## PA14_15600 (Bacteriophage T5 Orf172 DNA-binding domain-containing protein), Pseudomonas aeruginosa

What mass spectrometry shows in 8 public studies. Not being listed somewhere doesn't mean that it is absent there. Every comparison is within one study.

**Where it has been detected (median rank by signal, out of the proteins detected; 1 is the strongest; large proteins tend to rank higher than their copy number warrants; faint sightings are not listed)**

• cultured cells [no. 970 of 2600 (7 studies, 810 to 1500)]

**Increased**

• Pseudomonas aeruginosa UCBPP-PA14 cells in MOPS minimal medium | nutrient-replete growth vs 48 h nitrogen starvation | 1.8-fold (n=4)
• Pseudomonas aeruginosa PA14 liquid cultures | 3 h vs 1 h of growth | 1.6-fold (n=4)